Title: psmd11 26S proteasome non-ATPase regulatory subunit 11 in Xenopus tropicalis

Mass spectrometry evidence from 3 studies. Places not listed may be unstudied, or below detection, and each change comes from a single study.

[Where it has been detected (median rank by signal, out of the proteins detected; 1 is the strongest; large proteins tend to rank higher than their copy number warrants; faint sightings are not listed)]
embryo  rank 170 of 1900 (1 study)
toe tip with claw  rank 380 of 2100 (1 study)
toe tip  rank 480 of 2300 (1 study)
back skin  rank 630 of 2100 (1 study)

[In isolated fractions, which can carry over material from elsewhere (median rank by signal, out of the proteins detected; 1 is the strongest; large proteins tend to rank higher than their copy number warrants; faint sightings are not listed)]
skin, stratum corneum  rank 280 of 1200 (1 study)

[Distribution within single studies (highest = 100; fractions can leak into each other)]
toe tip with claw 100, toe tip 61, back skin 44

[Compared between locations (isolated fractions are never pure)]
clawed inner toe tips vs back skin, in Xenopus tropicalis: 2.1x higher (n=3)